Chaetomium thermophilum CTHT_0005360 40S ribosomal protein S8

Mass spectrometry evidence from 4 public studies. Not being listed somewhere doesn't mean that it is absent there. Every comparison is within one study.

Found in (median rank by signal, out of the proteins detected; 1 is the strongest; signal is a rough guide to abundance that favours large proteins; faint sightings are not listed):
cultured cells | #28 of 5000 (1 study)
mycelium | #1100 of 3700 (1 study)

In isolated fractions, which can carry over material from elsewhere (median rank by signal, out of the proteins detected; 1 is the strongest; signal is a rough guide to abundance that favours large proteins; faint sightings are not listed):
cultured cells, high-molecular-weight SEC fractions | #12 of 3000 (1 study)

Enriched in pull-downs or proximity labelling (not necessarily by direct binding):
IgG-Sepharose TAP pull-outs from mycelium of Chaetomium thermophilum | Naa15 pull-down vs untagged wild-type control | 4.9× (n=3)